# Petroselinic acid

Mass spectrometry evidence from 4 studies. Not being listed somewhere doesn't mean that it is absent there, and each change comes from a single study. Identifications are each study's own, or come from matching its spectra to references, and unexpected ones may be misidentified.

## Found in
mother bulb (Corydalis yanhusuo): 1 study
son bulb (Corydalis yanhusuo): 1 study
feces (Homo sapiens): 1 study
cerebrospinal fluid (Mus musculus): 1 study

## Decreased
conventional microbiota vs germ-free — cecal contents of adult male Swiss Webster mice — 2.7-fold (n=3)